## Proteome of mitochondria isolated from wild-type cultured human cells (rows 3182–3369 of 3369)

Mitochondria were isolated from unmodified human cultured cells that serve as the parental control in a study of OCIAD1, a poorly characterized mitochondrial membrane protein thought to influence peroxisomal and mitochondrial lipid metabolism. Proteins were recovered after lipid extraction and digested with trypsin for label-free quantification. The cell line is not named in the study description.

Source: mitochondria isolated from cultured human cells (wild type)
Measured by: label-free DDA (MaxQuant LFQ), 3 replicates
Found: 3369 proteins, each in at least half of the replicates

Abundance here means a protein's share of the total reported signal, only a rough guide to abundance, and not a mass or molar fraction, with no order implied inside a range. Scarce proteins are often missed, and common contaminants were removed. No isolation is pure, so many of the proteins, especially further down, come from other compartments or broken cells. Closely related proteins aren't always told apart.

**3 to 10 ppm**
ATP-binding cassette sub-family F member 3 (ABCF3) [Q9NUQ8]
Alcohol dehydrogenase class-3 (ADH5) [P11766]: known location: cytoplasm
Acireductone dioxygenase (ADI1) [Q9BV57]: known location: cytoplasm and nucleus
Annexin A5 (ANXA5) [P08758]
RNA helicase aquarius (AQR) [O60306]: known location: nucleus and nucleoplasm
ADP-ribosylation factor-related protein 1 (ARFRP1) [Q13795]: known location: Golgi
Activating signal cointegrator 1 complex subunit 2 (ASCC2) [Q9H1I8]: known location: nucleus
Activating signal cointegrator 1 complex subunit 3 (ASCC3) [Q8N3C0]: known location: nucleus and cytoplasm
ATPase family AAA domain-containing protein 2 (ATAD2) [Q6PL18]: known location: nucleus
Bromodomain adjacent to zinc finger domain protein 1A (BAZ1A) [Q9NRL2]: known location: nucleus
Pre-mRNA-splicing factor SPF27 (BCAS2) [O75934]: known location: nucleus and nucleolus
BH3-interacting domain death agonist (BID) [P55957]: known location: cytoplasm and mitochondrion
Biliverdin reductase A (BLVRA) [P53004]: known location: cytoplasm and cytosol
Ribosome biogenesis protein BOP1 (BOP1) [Q14137]: known location: nucleus and nucleolus
Ribosome biogenesis protein BRX1 homolog (BRIX1) [Q8TDN6]: known location: nucleus and nucleolus
eIF5-mimic protein 1 (BZW2) [Q9Y6E2]: known location: cytoplasm
Calpain-1 catalytic subunit (CAPN1) [P07384]: known location: cytoplasm and cell membrane
Parafibromin (CDC73) [Q6P1J9]: known location: nucleus
CUGBP Elav-like family member 1 (CELF1) [Q92879]: known location: nucleus and cytoplasm
CLIP-associating protein 2 (CLASP2) [O75122]: known location: cytoplasm and cytoskeleton
Clustered mitochondria protein homolog (CLUH) [O75153]: known location: cytoplasm and cytoplasmic granule
Cap-specific mRNA (nucleoside-2'-O-)-methyltransferase 1 (CMTR1) [Q8N1G2]: known location: nucleus
Coilin (COIL) [P38432]: known location: nucleus and cajal body
Coatomer subunit epsilon (COPE) [O14579]: known location: cytoplasm and Golgi
Cleavage and polyadenylation specificity factor subunit 3 (CPSF3) [Q9UKF6]: known location: nucleus
Cleavage stimulation factor subunit 3 (CSTF3) [Q12996]: known location: nucleus
dCTP pyrophosphatase 1 (DCTPP1) [Q9H773]: known location: mitochondrion and nucleus
Probable ATP-dependent RNA helicase DDX23 (DDX23) [Q9BUQ8]: known location: nucleus and chromosome
ATP-dependent RNA helicase DDX50 (DDX50) [Q9BQ39]: known location: nucleus and nucleolus
Probable ATP-dependent RNA helicase DDX52 (DDX52) [Q9Y2R4]: known location: nucleus and nucleolus
ATP-dependent RNA helicase DDX54 (DDX54) [Q8TDD1]: known location: nucleus and nucleolus
Probable ATP-dependent RNA helicase DDX56 (DDX56) [Q9NY93]: known location: nucleus and nucleolus
DnaJ homolog subfamily C member 2 (DNAJC2) [Q99543]: known location: nucleus and cytoplasm
Deoxynucleotidyltransferase terminal-interacting protein 2 (DNTTIP2) [Q5QJE6]: known location: nucleus and nucleolus
Dipeptidyl peptidase 3 (DPP3) [Q9NY33]: known location: cytoplasm and cytosol
Dipeptidyl peptidase 2 (DPP7) [Q9UHL4]: known location: lysosome and cytoplasmic vesicle
D-aminoacyl-tRNA deacylase 1 (DTD1) [Q8TEA8]: known location: nucleus and cytoplasm
Probable rRNA-processing protein EBP2 (EBNA1BP2) [Q99848]: known location: nucleus and nucleolus
Polycomb protein EED (EED) [O75530]: known location: nucleus and chromosome
Translation initiation factor eIF2B subunit beta (EIF2B2) [P49770]: known location: cytoplasm and cytosol
Ribosomal RNA small subunit methyltransferase NEP1 (EMG1) [Q92979]: known location: nucleus and nucleolus
Gamma-enolase (ENO2) [P09104]: known location: cytoplasm and cell membrane
Galactokinase (GALK1) [P51570]
Gem-associated protein 6 (GEMIN6) [Q8WXD5]: known location: nucleus and nucleoplasm
Gem-associated protein 7 (GEMIN7) [Q9H840]: known location: nucleus and nucleoplasm
Glutaredoxin-3 (GLRX3) [O76003]: known location: cytoplasm and cytosol
Guanine nucleotide-binding protein-like 1 (GNL1) [P36915]
Nucleolar GTP-binding protein 2 (GNL2) [Q13823]: known location: nucleus and nucleolus
Glucosamine 6-phosphate N-acetyltransferase (GNPNAT1) [Q96EK6]: known location: Golgi and endosome membrane
Growth factor receptor-bound protein 2 (GRB2) [P62993]: known location: nucleus and cytoplasm
Hepatoma-derived growth factor (HDGF) [P51858]: known location: nucleus and cytoplasm
Haloacid dehalogenase-like hydrolase domain-containing protein 2 (HDHD2) [Q9H0R4]
HEAT repeat-containing protein 1 (HEATR1) [Q9H583]: known location: nucleus and nucleolus
Heterogeneous nuclear ribonucleoprotein F (HNRNPF) [P52597]: known location: nucleus and nucleoplasm
Histone PARylation factor 1 (HPF1) [Q9NWY4]: known location: chromosome and nucleus
Heat shock 70 kDa protein 4L (HSPA4L) [O95757]: known location: cytoplasm and nucleus
E3 ubiquitin-protein ligase HUWE1 (HUWE1) [Q7Z6Z7]: known location: cytoplasm and nucleus
Histone acetyltransferase KAT7 (KAT7) [O95251]: known location: nucleus and chromosome
Laminin subunit alpha-5 (LAMA5) [O15230]: known location: secreted and extracellular space
La-related protein 4 (LARP4) [Q71RC2]: known location: cytoplasm and stress granule
Inner nuclear membrane protein Man1 (LEMD3) [Q9Y2U8]: known location: nucleus
Protein lin-28 homolog B (LIN28B) [Q6ZN17]: known location: nucleus and nucleolus
Leucine-rich repeat flightless-interacting protein 1 (LRRFIP1) [Q32MZ4]: known location: nucleus and cytoplasm
U6 snRNA-associated Sm-like protein LSm6 (LSM6) [P62312]: known location: cytoplasm and nucleus
U6 snRNA-associated Sm-like protein LSm8 (LSM8) [O95777]: known location: nucleus
Protein MAK16 homolog (MAK16) [Q9BXY0]: known location: nucleus and nucleolus
Methionine adenosyltransferase 2 subunit beta (MAT2B) [Q9NZL9]
DNA replication licensing factor MCM2 (MCM2) [P49736]: known location: nucleus and chromosome
DNA replication licensing factor MCM6 (MCM6) [Q14566]: known location: nucleus and chromosome
MMS19 nucleotide excision repair protein homolog (MMS19) [Q96T76]: known location: nucleus and cytoplasm
DNA-3-methyladenine glycosylase (MPG) [P29372]: known location: cytoplasm and mitochondrion
Metastasis-associated protein MTA1 (MTA1) [Q13330]: known location: nucleus and cytoplasm
Exosome RNA helicase MTR4 (MTREX) [P42285]: known location: nucleus and nucleoplasm
N-alpha-acetyltransferase 20 (NAA20) [P61599]: known location: cytoplasm and nucleus
Nuclear autoantigenic sperm protein (NASP) [P49321]: known location: cytoplasm and nucleus
Nuclear cap-binding protein subunit 1 (NCBP1) [Q09161]: known location: nucleus and cytoplasm
Notchless protein homolog 1 (NLE1) [Q9NVX2]: known location: nucleus and nucleolus
Polynucleotide 5'-hydroxyl-kinase NOL9 (NOL9) [Q5SY16]: known location: nucleus and nucleolus
28S rRNA (cytosine(4447)-C(5))-methyltransferase (NOP2) [P46087]: known location: nucleus and nucleolus
Ribosome biogenesis protein NSA2 homolog (NSA2) [O95478]: known location: nucleus and nucleolus
NSFL1 cofactor p47 (NSFL1C) [Q9UNZ2]: known location: nucleus and Golgi
Nucleoredoxin (NXN) [Q6DKJ4]: known location: cytoplasm and cytosol
Platelet-activating factor acetylhydrolase IB subunit alpha1 (PAFAH1B3) [Q15102]: known location: cytoplasm
Platelet-activating factor acetylhydrolase 2, cytoplasmic (PAFAH2) [Q99487]: known location: cytoplasm and membrane
Poly(A) polymerase alpha (PAPOLA) [P51003]: known location: cytoplasm and nucleus
Protein polybromo-1 (PBRM1) [Q86U86]: known location: nucleus
Sister chromatid cohesion protein PDS5 homolog B (PDS5B) [Q9NTI5]: known location: nucleus
Pyridoxal-dependent decarboxylase domain-containing protein 1 (PDXDC1) [Q6P996]
Peflin (PEF1) [Q9UBV8]: known location: cytoplasm and endoplasmic reticulum
Proline-, glutamic acid- and leucine-rich protein 1 (PELP1) [Q8IZL8]: known location: nucleus and nucleolus
Pescadillo homolog (PES1) [O00541]: known location: nucleus and nucleolus
6-phosphogluconolactonase (PGLS) [O95336]: known location: cytoplasm
Phosphoglucomutase-1 (PGM1) [P36871]: known location: cytoplasm
PH-interacting protein (PHIP) [Q8WWQ0]: known location: nucleus
Pleiotropic regulator 1 (PLRG1) [O43660]: known location: nucleus
Pinin (PNN) [Q9H307]: known location: nucleus and cell junction
DNA polymerase epsilon catalytic subunit A (POLE) [Q07864]: known location: nucleus
DNA-directed RNA polymerase I subunit RPA1 (POLR1A) [O95602]: known location: nucleus and nucleolus
DNA-directed RNA polymerase I subunit RPA2 (POLR1B) [Q9H9Y6]: known location: nucleus and nucleolus
DNA-directed RNA polymerase II subunit RPB1 (POLR2A) [P24928]: known location: nucleus and cytoplasm
DNA-directed RNA polymerase II subunit RPB2 (POLR2B) [P30876]: known location: nucleus
DNA-directed RNA polymerase III subunit RPC1 (POLR3A) [O14802]: known location: nucleus and cytoplasm
Suppressor of SWI4 1 homolog (PPAN) [Q9NQ55]: known location: nucleus and nucleolus
Peptidyl-prolyl cis-trans isomerase G (PPIG) [Q13427]: known location: nucleus
Protein phosphatase 3 catalytic subunit alpha (PPP3CA) [Q08209]: known location: cytoplasm and cell membrane
DNA primase large subunit (PRIM2) [P49643]
Protein arginine N-methyltransferase 5 (PRMT5) [O14744]: known location: cytoplasm and nucleus
Serine/threonine-protein kinase PRP4 homolog (PRP4K) [Q13523]: known location: nucleus and chromosome
Pre-mRNA-splicing factor 38A (PRPF38A) [Q8NAV1]: known location: nucleus
Pre-mRNA-processing factor 6 (PRPF6) [O94906]: known location: nucleus and nucleoplasm
26S proteasome non-ATPase regulatory subunit 8 (PSMD8) [P48556]
Proteasome activator complex subunit 2 (PSME2) [Q9UL46]
Proteasome assembly chaperone 1 (PSMG1) [O95456]: known location: cytoplasm and endoplasmic reticulum
Poly(U)-binding-splicing factor PUF60 (PUF60) [Q9UHX1]: known location: nucleus
Periodic tryptophan protein 1 homolog (PWP1) [Q13610]: known location: nucleus and nucleolus
Glycogen phosphorylase, brain form (PYGB) [P11216]
Double-strand-break repair protein rad21 homolog (RAD21) [O60216]: known location: nucleus and chromosome
UV excision repair protein RAD23 homolog B (RAD23B) [P54727]: known location: nucleus and cytoplasm
Ran-binding protein 6 (RANBP6) [O60518]: known location: cytoplasm and nucleus
RNA-binding protein 15 (RBM15) [Q96T37]: known location: nucleus and nucleoplasm
RNA-binding protein 28 (RBM28) [Q9NW13]: known location: nucleus and nucleolus
RNA-binding protein with serine-rich domain 1 (RNPS1) [Q15287]: known location: nucleus and cytoplasm
Ribosome production factor 2 homolog (RPF2) [Q9H7B2]: known location: nucleus and nucleolus
RUN and FYVE domain-containing protein 1 (RUFY1) [Q96T51]: known location: early endosome membrane
Scaffold attachment factor B2 (SAFB2) [Q14151]: known location: cytoplasm and nucleus
SAP domain-containing ribonucleoprotein (SARNP) [P82979]: known location: nucleus
U4/U6.U5 tri-snRNP-associated protein 1 (SART1) [O43290]: known location: nucleus
Succinate dehydrogenase [ubiquinone] cytochrome b small subunit, mitochondrial (SDHD) [O14521]: known location: mitochondrion
Serpin B6 (SERPINB6) [P35237]: known location: cytoplasm
Splicing factor 3A subunit 2 (SF3A2) [Q15428]: known location: nucleus
Splicing factor 3B subunit 2 (SF3B2) [Q13435]: known location: nucleus
Splicing factor 3B subunit 4 (SF3B4) [Q15427]: known location: nucleus
Solute carrier family 12 member 4 (SLC12A4) [Q9UP95]: known location: cell membrane
SWI/SNF-related matrix-associated actin-dependent regulator of chromatin subfamily A member 4 (SMARCA4) [P51532]: known location: nucleus
SNW domain-containing protein 1 (SNW1) [Q13573]: known location: nucleus
C-Jun-amino-terminal kinase-interacting protein 4 (SPAG9) [O60271]: known location: cytoplasm and perinuclear region
Serine/arginine-rich splicing factor 1 (SRSF1) [Q07955]: known location: cytoplasm and nucleus
Lupus La protein (SSB) [P05455]: known location: nucleus
Cohesin subunit SA-2 (STAG2) [Q8N3U4]: known location: nucleus and chromosome
Signal transducer and activator of transcription 1-alpha/beta (STAT1) [P42224]: known location: cytoplasm and nucleus
Metalloreductase STEAP2 (STEAP2) [Q8NFT2]: known location: endosome membrane and cell membrane
Transcription elongation factor SPT5 (SUPT5H) [O00267]: known location: nucleus
Transcription elongation factor SPT6 (SUPT6H) [Q7KZ85]: known location: nucleus
TGF-beta-activated kinase 1 and MAP3K7-binding protein 1 (TAB1) [Q15750]: known location: cytoplasm and cytosol
Transducin beta-like protein 3 (TBL3) [Q12788]: known location: nucleus and nucleolus
THO complex subunit 2 (THOC2) [Q8NI27]: known location: nucleus and cytoplasm
THO complex subunit 6 (THOC6) [Q86W42]: known location: nucleus
THO complex subunit 7 (THOC7) [Q6I9Y2]: known location: cytoplasm and nucleus
Protein kish-A (TMEM167A) [Q8TBQ9]: known location: Golgi
E3 ubiquitin-protein ligase TRIM33 (TRIM33) [Q9UPN9]: known location: nucleus
Ubiquitin-like modifier-activating enzyme 6 (UBA6) [A0AVT1]
Uroporphyrinogen decarboxylase (UROD) [P06132]: known location: cytoplasm and cytosol
U3 small nucleolar RNA-associated protein 15 homolog (UTP15) [Q8TED0]: known location: nucleus and nucleolus
U3 small nucleolar RNA-associated protein 18 homolog (UTP18) [Q9Y5J1]: known location: nucleus and nucleolus
U3 small nucleolar RNA-associated protein 4 homolog (UTP4) [Q969X6]: known location: nucleus and nucleolus
WASH complex subunit 2A (WASHC2A/WASHC2C) [Q641Q2]: known location: early endosome membrane and cell membrane
WD repeat-containing protein 43 (WDR43) [Q15061]: known location: nucleus and nucleolus
Pre-mRNA-splicing factor SYF1 (XAB2) [Q9HCS7]: known location: nucleus
Exportin-5 (XPO5) [Q9HAV4]: known location: nucleus and cytoplasm
Zinc finger RNA-binding protein (ZFR) [Q96KR1]: known location: nucleus and cytoplasm

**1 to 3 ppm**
Chromobox protein homolog 1 (CBX1) [P83916]: known location: nucleus
Chromobox protein homolog 5 (CBX5) [P45973]: known location: nucleus and chromosome
Cell division cycle 5-like protein (CDC5L) [Q99459]: known location: nucleus and cytoplasm
Charged multivesicular body protein 7 (CHMP7) [Q8WUX9]: known location: cytoplasm and nucleus
Exosome complex component 10 (EXOSC10) [Q01780]: known location: cytoplasm and nucleus
Fumarylacetoacetase (FAH) [P16930]
Alpha-ketoglutarate-dependent dioxygenase FTO (FTO) [Q9C0B1]: known location: nucleus and cytoplasm
DNA ligase 1 (LIG1) [P18858]: known location: nucleus
Proliferation marker protein Ki-67 (MKI67) [P46013]: known location: chromosome and nucleus
U3 small nucleolar ribonucleoprotein protein MPP10 (MPHOSPH10) [O00566]: known location: nucleus and nucleolus
Myoferlin (MYOF) [Q9NZM1]: known location: cell membrane and nucleus
MKI67 FHA domain-interacting nucleolar phosphoprotein (NIFK) [Q9BYG3]: known location: nucleus and nucleolus
Nucleolar complex protein 2 homolog (NOC2L) [Q9Y3T9]: known location: nucleus and nucleoplasm
Nucleolar protein 6 (NOL6) [Q9H6R4]: known location: nucleus and nucleolus
Nucleolar and coiled-body phosphoprotein 1 (NOLC1) [Q14978]: known location: nucleus and nucleolus
Protein RRP5 homolog (PDCD11) [Q14690]: known location: nucleus and nucleolus
Prefoldin subunit 5 (PFDN5) [Q99471]: known location: nucleus and cytoplasm
Pogo transposable element with ZNF domain (POGZ) [Q7Z3K3]: known location: nucleus and chromosome
RRP12-like protein (RRP12) [Q5JTH9]: known location: nucleus and nucleolus
Ribosomal RNA processing protein 1 homolog B (RRP1B) [Q14684]: known location: nucleus and nucleolus
Serine/arginine repetitive matrix protein 2 (SRRM2) [Q9UQ35]: known location: nucleus
Serrate RNA effector molecule homolog (SRRT) [Q9BXP5]: known location: nucleus and nucleoplasm
U3 small nucleolar RNA-associated protein 14 homolog A (UTP14A) [Q9BVJ6]: known location: nucleus and nucleolus
WD repeat-containing protein 3 (WDR3) [Q9UNX4]: known location: nucleus and nucleolus
WD repeat-containing protein 36 (WDR36) [Q8NI36]: known location: nucleus and nucleolus
Zinc finger CCCH domain-containing protein 18 (ZC3H18) [Q86VM9]: known location: nucleus

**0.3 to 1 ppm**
Apoptotic chromatin condensation inducer in the nucleus (ACIN1) [Q9UKV3]: known location: nucleus and nucleoplasm
Non-histone chromosomal protein HMG-17 (HMGN2) [P05204]: known location: nucleus and cytoplasm